# Drosophila melanogaster Eglp2 (Entomoglyceroporin 2, isoform C)

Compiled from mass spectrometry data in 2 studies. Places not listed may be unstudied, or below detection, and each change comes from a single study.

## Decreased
dissected guts of adult male Drosophila melanogaster | P. entomophila infection (6 h) vs uninfected | 2.7x (n=5)
dissected guts of adult female Drosophila melanogaster | P. entomophila infection (16 h) vs uninfected | quantified only in female uninfected (n=5)
whole third instar Drosophila melanogaster larvae | POLγ exonuclease-deficient mtDNA mutator vs tamas wild-type control | quantified only in tamas control (n=4)